**Plasmodium falciparum PF3D7_1310500 (ER membrane protein complex subunit 7, putative)**

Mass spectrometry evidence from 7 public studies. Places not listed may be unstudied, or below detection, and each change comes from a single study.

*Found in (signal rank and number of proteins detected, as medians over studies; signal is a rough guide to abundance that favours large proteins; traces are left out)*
- gametocytes: rank 300 of 4300 (1 study)
- cultured cells (Plasmodium falciparum with Homo sapiens): rank 400 of 2500 (1 study)
- cultured cells: rank 670 of 3800 (2 studies, 600 to 740)
- asexual blood stage (Plasmodium falciparum with Homo sapiens): rank 930 of 5900 (1 study)
- stage V gametocytes: rank 900 of 2300 (1 study)

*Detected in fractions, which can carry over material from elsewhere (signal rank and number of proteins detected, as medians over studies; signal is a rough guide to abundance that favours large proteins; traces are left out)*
- gametocytes, 35-45% sucrose fraction: rank 300 of 1700 (1 study)
- gametocytes, 25-35% sucrose fraction: rank 390 of 1600 (1 study)
- gametocytes, 45-60% sucrose fraction: rank 420 of 1700 (1 study)

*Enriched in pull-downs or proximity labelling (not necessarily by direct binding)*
- streptavidin pull-downs from Plasmodium falciparum 3D7 blood-stage parasites expressing 2xFKBP-PfVAP and FRB-miniTurbo | rapalog-induced miniTurbo recruitment to PfVAP vs no rapalog | 3.8-fold (n=3)